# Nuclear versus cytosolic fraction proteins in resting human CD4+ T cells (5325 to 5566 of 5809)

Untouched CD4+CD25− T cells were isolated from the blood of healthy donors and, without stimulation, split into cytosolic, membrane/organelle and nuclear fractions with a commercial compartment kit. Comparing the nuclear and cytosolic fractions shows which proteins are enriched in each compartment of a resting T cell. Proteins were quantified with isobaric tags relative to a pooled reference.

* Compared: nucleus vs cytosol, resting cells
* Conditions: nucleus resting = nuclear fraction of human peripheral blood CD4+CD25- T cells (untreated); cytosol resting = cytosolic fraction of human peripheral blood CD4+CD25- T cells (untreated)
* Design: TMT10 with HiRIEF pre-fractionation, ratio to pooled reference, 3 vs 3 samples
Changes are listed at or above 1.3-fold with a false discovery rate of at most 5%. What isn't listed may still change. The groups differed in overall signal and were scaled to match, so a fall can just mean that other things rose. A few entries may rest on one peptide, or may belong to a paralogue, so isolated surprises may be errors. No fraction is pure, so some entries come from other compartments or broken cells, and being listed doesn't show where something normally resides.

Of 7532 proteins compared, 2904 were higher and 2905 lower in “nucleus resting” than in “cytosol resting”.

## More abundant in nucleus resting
Symbol	Accession	Protein	Fold	q
TDRKH	ENSP00000357813.1	tudor and KH domain containing	1.6x	0.03
GNB2	P62879	Guanine nucleotide-binding protein G(I)/G(S)/G(T) subunit beta-2	1.6x	0.02
SOD2	P04179	Superoxide dismutase [Mn], mitochondrial	1.6x	0.01
RUBCN	ENSP00000409618.1	RUN and cysteine rich domain containing beclin 1 interacting protein	1.6x	0.04
AGMAT	Q9BSE5	Guanidino acid hydrolase, mitochondrial	1.6x	0.02
EFR3A	Q14156	Protein EFR3 homolog A	1.6x	0.02
HSPA8	ENSP00000432884.1	heat shock protein family A (Hsp70) member 8	1.6x	0.03
IDH3G	P51553	Isocitrate dehydrogenase [NAD] subunit gamma, mitochondrial	1.6x	0.02
CWC27	Q6UX04	Spliceosome-associated protein CWC27 homolog	1.6x	0.02
TYW1	Q9NV66	S-adenosyl-L-methionine-dependent tRNA 4-demethylwyosine synthase TYW1	1.6x	0.02
NDUFS2	O75306	NADH dehydrogenase [ubiquinone] iron-sulfur protein 2, mitochondrial	1.6x	0.03
LYZ	P61626	Lysozyme C	1.6x	0.03
SEMA4D	Q92854	Semaphorin-4D	1.6x	0.03
RER1	O15258	Protein RER1	1.6x	0.02
TLR1	Q15399	Toll-like receptor 1	1.6x	0.02
ABCB8	Q9NUT2	Mitochondrial potassium channel ATP-binding subunit	1.6x	0.01
RP2	O75695	Protein XRP2	1.6x	0.03
SIRT6	Q8N6T7	NAD-dependent protein deacylase sirtuin-6	1.6x	0.03
ATP5F1B	P06576	ATP synthase F(1) complex subunit beta, mitochondrial	1.6x	0.02
PTCD3	Q96EY7	Small ribosomal subunit protein mS39	1.6x	0.01
MPO	P05164	Myeloperoxidase	1.6x	0.01
HLA-B	P01889	HLA class I histocompatibility antigen, B alpha chain	1.6x	0.02
TMED5	Q9Y3A6	Transmembrane emp24 domain-containing protein 5	1.6x	0.02
UBE2J1	Q9Y385	Ubiquitin-conjugating enzyme E2 J1	1.6x	0.01
NCL	ENSP00000349410.5	nucleolin	1.6x	0.02
APOO	ENSP00000402557.1	apolipoprotein O	1.6x	0.02
RHOH	Q15669	Rho-related GTP-binding protein RhoH	1.6x	0.02
GPA33	Q99795	Cell surface A33 antigen	1.6x	0.02
LAMTOR2	Q9Y2Q5	Ragulator complex protein LAMTOR2	1.6x	0.01
C1R	ENSP00000438615.2	complement C1r subcomponent	1.6x	0.04
SLC25A32	Q9H2D1	Solute carrier family 25 member 32	1.6x	0.04
LMAN1	P49257	Protein ERGIC-53	1.6x	0.01
CD28	P10747	T-cell-specific surface glycoprotein CD28	1.6x	0.03
SEC63	Q9UGP8	Translocation protein SEC63 homolog	1.5x	0.02
TGFB1	P01137	Transforming growth factor beta-1 proprotein	1.5x	0.04
SMN1	Q16637	Survival motor neuron protein	1.5x	0.02
CS	ENSP00000440543.2	citrate synthase	1.5x	0.02
ALDH5A1	P51649	Succinate-semialdehyde dehydrogenase, mitochondrial	1.5x	0.03
RBFA	Q8N0V3	Putative ribosome-binding factor A, mitochondrial	1.5x	0.03
BLM	ENSP00000454158.1	Bloom syndrome RecQ like helicase	1.5x	0.01
BCAT2	O15382	Branched-chain-amino-acid aminotransferase, mitochondrial	1.5x	0.01
CYB5R1	Q9UHQ9	NADH-cytochrome b5 reductase 1	1.5x	0.02
ACE	P12821	Angiotensin-converting enzyme	1.5x	0.02
CARS2	Q9HA77	Probable cysteine--tRNA ligase, mitochondrial	1.5x	0.04
ALG8	Q9BVK2	Dolichyl pyrophosphate Glc1Man9GlcNAc2 alpha-1,3-glucosyltransferase	1.5x	0.01
PRDX3	P30048	Thioredoxin-dependent peroxide reductase, mitochondrial	1.5x	0.03
CLPX	O76031	ATP-dependent clpX-like chaperone, mitochondrial	1.5x	0.03
ADGRE5	P48960	Adhesion G protein-coupled receptor E5	1.5x	0.01
CD2	P06729	T-cell surface antigen CD2	1.5x	0.01
SERF2	P84101	Small EDRK-rich factor 2	1.5x	0.04
CD44	P16070	CD44 antigen	1.5x	0.01
ZDHHC3	Q9NYG2	Palmitoyltransferase ZDHHC3	1.5x	0.01
CYB5A	P00167	Cytochrome b5	1.5x	0.02
DAD1	ENSP00000440821.1	defender against cell death 1	1.5x	0.02
ICAM2	ENSP00000463945.1	intercellular adhesion molecule 2	1.5x	0.02
RECQL	P46063	ATP-dependent DNA helicase Q1	1.5x	0.01
CIRBP	Q14011	Cold-inducible RNA-binding protein	1.5x	0.03
ATP5F1D	P30049	ATP synthase F(1) complex subunit delta, mitochondrial	1.5x	0.02
TRAT1	ENSP00000410097.1	T cell receptor associated transmembrane adaptor 1	1.5x	0.02
SIGIRR	Q6IA17	Single Ig IL-1-related receptor	1.5x	0.02
SCRIB	Q14160	Protein scribble homolog	1.5x	0.02
CHCHD7	Q9BUK0	Coiled-coil-helix-coiled-coil-helix domain-containing protein 7	1.5x	0.01
HACL1	Q9UJ83	2-hydroxyacyl-CoA lyase 1	1.5x	0.02
ORAI1	Q96D31	Calcium release-activated calcium channel protein 1	1.5x	0.03
RPRD1B	Q9NQG5	Regulation of nuclear pre-mRNA domain-containing protein 1B	1.5x	0.04
PITPNM2	Q9BZ72	Membrane-associated phosphatidylinositol transfer protein 2	1.5x	0.02
NPTN	Q9Y639	Neuroplastin	1.5x	0.01
PAG1	Q9NWQ8	Phosphoprotein associated with glycosphingolipid-enriched microdomains 1	1.5x	0.02
UQCRC1	P31930	Cytochrome b-c1 complex subunit 1, mitochondrial	1.5x	0.02
IL1RAP	Q9NPH3	Interleukin-1 receptor accessory protein	1.5x	0.05
TSFM	ENSP00000388330.2	Ts translation elongation factor, mitochondrial	1.5x	0.05
AK3	Q9UIJ7	GTP:AMP phosphotransferase AK3, mitochondrial	1.5x	0.02
SENP6	Q9GZR1	Sentrin-specific protease 6	1.5x	0.01
ZHX3	Q9H4I2	Zinc fingers and homeoboxes protein 3	1.5x	0.02
TMEM192	Q8IY95	Transmembrane protein 192	1.5x	0.02
EVI2B	P34910	Protein EVI2B	1.5x	0.02
ERICH1	Q86X53	Glutamate-rich protein 1	1.5x	0.02
MRPS23	Q9Y3D9	Small ribosomal subunit protein mS23	1.5x	0.02
GPRIN3	Q6ZVF9	G protein-regulated inducer of neurite outgrowth 3	1.5x	0.02
CNST	Q6PJW8	Consortin	1.5x	0.04
SLAMF1	Q13291	Signaling lymphocytic activation molecule	1.5x	0.03
FKBP11	Q9NYL4	Peptidyl-prolyl cis-trans isomerase FKBP11	1.5x	0.02
WWP1	Q9H0M0	NEDD4-like E3 ubiquitin-protein ligase WWP1	1.5x	0.04
DLG3	Q92796	Disks large homolog 3	1.5x	0.01
STX16	O14662	Syntaxin-16	1.5x	0.05
IFNGR1	P15260	Interferon gamma receptor 1	1.5x	0.04
FUT8	Q9BYC5	Alpha-(1,6)-fucosyltransferase	1.5x	0.03
GPAT4	Q86UL3	Glycerol-3-phosphate acyltransferase 4	1.5x	0.02
DHRS7	Q9Y394	Dehydrogenase/reductase SDR family member 7	1.5x	0.03
PSEN1	ENSP00000385948.1	presenilin 1	1.5x	0.01
TOR2A	Q5JU69	Torsin-2A	1.5x	0.02
STX2	P32856	Syntaxin-2	1.5x	0.05
TATDN2	Q93075	3'-5' RNA nuclease TATDN2	1.5x	0.04
DIABLO	ENSP00000267169.6	diablo IAP-binding mitochondrial protein	1.5x	0.02
GOT2	P00505	Aspartate aminotransferase, mitochondrial	1.5x	0.02
ATL1	Q8WXF7	Atlastin-1	1.5x	0.02
GFM2	Q969S9	Ribosome-releasing factor 2, mitochondrial	1.5x	0.03
HNRNPUL1	Q9BUJ2	Heterogeneous nuclear ribonucleoprotein U-like protein 1	1.5x	0.03
ARL14EP	Q8N8R7	ARL14 effector protein	1.5x	0.03
SELENOT	P62341	Thioredoxin reductase-like selenoprotein T	1.5x	0.05
IL2RG	P31785	Cytokine receptor common subunit gamma	1.5x	0.02
MCAT	Q8IVS2	Malonyl-CoA-acyl carrier protein transacylase, mitochondrial	1.5x	0.04
ZSCAN26	ENSP00000479314.1	zinc finger and SCAN domain containing 26	1.5x	0.05
HLA-A	P04439	HLA class I histocompatibility antigen, A alpha chain	1.5x	0.02
TMEM205	ENSP00000466180.1	transmembrane protein 205	1.5x	0.03
PDIA3	P30101	Protein disulfide-isomerase A3	1.5x	0.04
TOR1A	O14656	Torsin-1A	1.5x	0.04
MRPL48	Q96GC5	Large ribosomal subunit protein mL48	1.5x	0.04
RFT1	ENSP00000378223.3	RFT1 homolog	1.5x	0.02
PRKRIP1	Q9H875	PRKR-interacting protein 1	1.5x	0.03
DLAT	P10515	Dihydrolipoyllysine-residue acetyltransferase component of pyruvate dehydrogenase complex, mitochondrial	1.5x	0.02
GPR183	P32249	G-protein coupled receptor 183	1.5x	0.04
TRMT2B	Q96GJ1	tRNA (uracil-5-)-methyltransferase homolog B	1.5x	0.03
HLA-DPB1	P04440	HLA class II histocompatibility antigen, DP beta 1 chain	1.5x	0.02
PPOX	P50336	Protoporphyrinogen oxidase	1.5x	0.02
CDR2	Q01850	Cerebellar degeneration-related protein 2	1.5x	0.02
NUBPL	Q8TB37	Iron-sulfur cluster transfer protein NUBPL	1.5x	0.04
CD96	ENSP00000417152.1	CD96 molecule	1.5x	0.04
HINT2	Q9BX68	Adenosine 5'-monophosphoramidase HINT2	1.5x	0.02
HMGCL	P35914	Hydroxymethylglutaryl-CoA lyase, mitochondrial	1.5x	0.02
SRP14	P37108	Signal recognition particle 14 kDa protein	1.5x	0.04

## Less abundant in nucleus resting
Gene name	Protein id	Protein	Fold	q
AMBRA1	ENSP00000433372.1	autophagy and beclin 1 regulator 1	1.7x	0.02
CALCOCO2	Q13137	Calcium-binding and coiled-coil domain-containing protein 2	1.7x	0.007
C19orf12	ENSP00000467516.1	chromosome 19 open reading frame 12	1.7x	0.04
BORCS7-ASMT	ENSP00000299353.5	BORCS7-ASMT readthrough (NMD candidate)	1.7x	0.004
TRAPPC4	Q9Y296	Trafficking protein particle complex subunit 4	1.7x	0.009
PCMTD1	Q96MG8	Protein-L-isoaspartate O-methyltransferase domain-containing protein 1	1.7x	0.007
ZC3H7A	Q8IWR0	Zinc finger CCCH domain-containing protein 7A	1.7x	0.005
RAB33A	Q14088	Ras-related protein Rab-33A	1.7x	0.04
NDE1	Q9NXR1	Nuclear distribution protein nudE homolog 1	1.7x	0.005
SESN3	P58005	Sestrin-3	1.7x	0.02
PIP4K2B	P78356	Phosphatidylinositol 5-phosphate 4-kinase type-2 beta	1.7x	0.006
TOX	O94900	Thymocyte selection-associated high mobility group box protein TOX	1.7x	0.03
BAG5	Q9UL15	BAG family molecular chaperone regulator 5	1.7x	0.01
RPL14	P50914	Large ribosomal subunit protein eL14	1.7x	0.01
ASAH1	ENSP00000427751.1	N-acylsphingosine amidohydrolase (acid ceramidase) 1	1.7x	0.008
RPL5	P46777	Large ribosomal subunit protein uL18	1.7x	0.008
MAML2	Q8IZL2	Mastermind-like protein 2	1.7x	0.006
ZC3H7B	Q9UGR2	Zinc finger CCCH domain-containing protein 7B	1.7x	0.009
DOHH	ENSP00000250937.2	deoxyhypusine hydroxylase/monooxygenase	1.7x	0.02
ELMO1	Q92556	Engulfment and cell motility protein 1	1.7x	0.01
METTL18	O95568	Histidine protein methyltransferase 1 homolog	1.7x	0.01
SEC24B	O95487	Protein transport protein Sec24B	1.7x	0.01
RPL6	Q02878	Large ribosomal subunit protein eL6	1.7x	0.007
PSD4	Q8NDX1	PH and SEC7 domain-containing protein 4	1.7x	0.02
NARF	Q9UHQ1	Nuclear prelamin A recognition factor	1.7x	0.02
PRKAG2	Q9UGJ0	5'-AMP-activated protein kinase subunit gamma-2	1.7x	0.01
DUS2	Q9NX74	tRNA-dihydrouridine(20) synthase [NAD(P)+]-like	1.7x	0.004
ALDH9A1	P49189	4-trimethylaminobutyraldehyde dehydrogenase	1.7x	0.008
RNF113A	O15541	E3 ubiquitin-protein ligase RNF113A	1.7x	0.02
PCIF1	Q9H4Z3	mRNA (2'-O-methyladenosine-N(6)-)-methyltransferase	1.7x	0.005
GCC2	Q8IWJ2	GRIP and coiled-coil domain-containing protein 2	1.7x	0.006
CLIP2	Q9UDT6	CAP-Gly domain-containing linker protein 2	1.7x	0.02
MOV10	Q9HCE1	Helicase MOV-10	1.7x	0.01
PICALM	Q13492	Phosphatidylinositol-binding clathrin assembly protein	1.7x	0.006
PUM1	Q14671	Pumilio homolog 1	1.7x	0.007
LTV1	Q96GA3	Protein LTV1 homolog	1.7x	0.05
ERCC1	P07992	DNA excision repair protein ERCC-1	1.7x	0.005
MKRN2	ENSP00000397983.1	makorin ring finger protein 2	1.7x	0.007
CRYBG3	Q68DQ2	Very large A-kinase anchor protein	1.7x	0.009
TGS1	Q96RS0	Trimethylguanosine synthase	1.7x	0.02
OTUD1	Q5VV17	OTU domain-containing protein 1	1.7x	0.05
CAMSAP1	Q5T5Y3	Calmodulin-regulated spectrin-associated protein 1	1.7x	0.007
FHIT	P49789	Bis(5'-adenosyl)-triphosphatase	1.7x	0.02
ITK	Q08881	Tyrosine-protein kinase ITK/TSK	1.7x	0.01
ZC3HAV1	Q7Z2W4	Zinc finger CCCH-type antiviral protein 1	1.7x	0.005
PPIL3	Q9H2H8	Peptidyl-prolyl cis-trans isomerase-like 3	1.7x	0.01
PHAX	Q9H814	Phosphorylated adapter RNA export protein	1.7x	0.007
YOD1	Q5VVQ6	Ubiquitin thioesterase OTU1	1.7x	0.04
RPS6KB2	Q9UBS0	Ribosomal protein S6 kinase beta-2	1.7x	0.01
RAD1	O60671	Cell cycle checkpoint protein RAD1	1.7x	0.01
NUDT9	Q9BW91	ADP-ribose pyrophosphatase, mitochondrial	1.7x	0.01
RRAGC	Q9HB90	Ras-related GTP-binding protein C	1.7x	0.008
MAP4	ENSP00000407602.2	microtubule associated protein 4	1.7x	0.03
ANPEP	P15144	Aminopeptidase N	1.7x	0.03
KLHL26	Q53HC5	Kelch-like protein 26	1.7x	0.02
FAM98A	Q8NCA5	Protein FAM98A	1.7x	0.01
BAG4	O95429	BAG family molecular chaperone regulator 4	1.7x	0.01
DRAP1	Q14919	Dr1-associated corepressor	1.7x	0.005
C9orf78	Q9NZ63	Splicing factor C9orf78	1.7x	0.007
TRMT2A	Q8IZ69	tRNA (uracil-5-)-methyltransferase homolog A	1.7x	0.007
BIN3	ENSP00000382859.4	bridging integrator 3	1.7x	0.04
RPL36	Q9Y3U8	Large ribosomal subunit protein eL36	1.7x	0.01
RAB5C	P51148	Ras-related protein Rab-5C	1.7x	0.02
TELO2	Q9Y4R8	Telomere length regulation protein TEL2 homolog	1.7x	0.02
HAUS8	Q9BT25	HAUS augmin-like complex subunit 8	1.7x	0.01
DNAL1	Q4LDG9	Dynein axonemal light chain 1	1.7x	0.02
HDAC5	Q9UQL6	Histone deacetylase 5	1.7x	0.007
RPL9	P32969	Large ribosomal subunit protein uL6	1.7x	0.01
MYCBP2	ENSP00000349892.5	MYC binding protein 2, E3 ubiquitin protein ligase	1.7x	0.009
SEC13	P55735	Protein SEC13 homolog	1.7x	0.04
DVL2	O14641	Segment polarity protein dishevelled homolog DVL-2	1.7x	0.02
MINDY1	Q8N5J2	Ubiquitin carboxyl-terminal hydrolase MINDY-1	1.7x	0.006
PLCB3	Q01970	1-phosphatidylinositol 4,5-bisphosphate phosphodiesterase beta-3	1.7x	0.04
DENND1B	Q6P3S1	DENN domain-containing protein 1B	1.7x	0.008
ENSP00000396527.2	ENSP00000396527.2		1.7x	0.007
RPL37	P61927	Large ribosomal subunit protein eL37	1.7x	0.02
TRUB1	Q8WWH5	Pseudouridylate synthase TRUB1	1.7x	0.006
DYM	Q7RTS9	Dymeclin	1.6x	0.03
RPS13	P62277	Small ribosomal subunit protein uS15	1.6x	0.02
HDAC4	P56524	Histone deacetylase 4	1.6x	0.02
NAB2	Q15742	NGFI-A-binding protein 2	1.6x	0.01
RPS6KA4	ENSP00000435580.1	ribosomal protein S6 kinase A4	1.6x	0.007
SLFN11	Q7Z7L1	Schlafen family member 11	1.6x	0.01
TNFAIP3	P21580	Tumor necrosis factor alpha-induced protein 3	1.6x	0.02
PPP4R3B	Q5MIZ7	Serine/threonine-protein phosphatase 4 regulatory subunit 3B	1.6x	0.01
SBF1	O95248	Myotubularin-related protein 5	1.6x	0.01
HMGB3	ENSP00000410354.1	high mobility group box 3	1.6x	0.007
NLRP1	Q9C000	NACHT, LRR and PYD domains-containing protein 1	1.6x	0.01
PIP4K2A	P48426	Phosphatidylinositol 5-phosphate 4-kinase type-2 alpha	1.6x	0.01
VPS13D	Q5THJ4	Intermembrane lipid transfer protein VPS13D	1.6x	0.01
DMXL1	Q9Y485	DmX-like protein 1	1.6x	0.01
CCDC85C	A6NKD9	Coiled-coil domain-containing protein 85C	1.6x	0.04
MYCBP	Q99417	c-Myc-binding protein	1.6x	0.008
XPA	P23025	DNA repair protein complementing XP-A cells	1.6x	0.008
RPL27	P61353	Large ribosomal subunit protein eL27	1.6x	0.01
MYO9B	ENSP00000471367.1	myosin IXB	1.6x	0.02
IP6K1	Q92551	Inositol hexakisphosphate kinase 1	1.6x	0.03
SECISBP2L	Q93073	Selenocysteine insertion sequence-binding protein 2-like	1.6x	0.01
LIMK2	ENSP00000384602.1	LIM domain kinase 2	1.6x	0.01
SRP68	Q9UHB9	Signal recognition particle subunit SRP68	1.6x	0.008
AGTPBP1	Q9UPW5	Cytosolic carboxypeptidase 1	1.6x	0.02
G3BP2	Q9UN86	Ras GTPase-activating protein-binding protein 2	1.6x	0.03
QRICH1	Q2TAL8	Transcriptional regulator QRICH1	1.6x	0.007
CFL2	Q9Y281	Cofilin-2	1.6x	0.02
TXNIP	Q9H3M7	Thioredoxin-interacting protein	1.6x	0.03
DHRS11	Q6UWP2	Dehydrogenase/reductase SDR family member 11	1.6x	0.04
CNOT2	Q9NZN8	CCR4-NOT transcription complex subunit 2	1.6x	0.02
ARPC5L	Q9BPX5	Actin-related protein 2/3 complex subunit 5-like protein	1.6x	0.05
NOPCHAP1	Q8N5I9	NOP protein chaperone 1	1.6x	0.01
UCHL5	Q9Y5K5	Ubiquitin carboxyl-terminal hydrolase isozyme L5	1.6x	0.01
C7orf25	Q9BPX7	UPF0415 protein C7orf25	1.6x	0.02
CRIP2	P52943	Cysteine-rich protein 2	1.6x	0.03
WDR55	Q9H6Y2	WD repeat-containing protein 55	1.6x	0.02
ERCC8	ENSP00000265038.5	ERCC excision repair 8, CSA ubiquitin ligase complex subunit	1.6x	0.03
MTMR1	Q13613	Phosphatidylinositol-3-phosphate phosphatase MTMR1	1.6x	0.02
CYTIP	O60759	Cytohesin-interacting protein	1.6x	0.02
FAM98C	Q17RN3	Protein FAM98C	1.6x	0.05
ZFYVE1	Q9HBF4	Zinc finger FYVE domain-containing protein 1	1.6x	0.03
YTHDF2	Q9Y5A9	YTH domain-containing family protein 2	1.6x	0.01
REXO2	ENSP00000444421.1	RNA exonuclease 2	1.6x	0.04
CHMP1B	Q7LBR1	Charged multivesicular body protein 1b	1.6x	0.01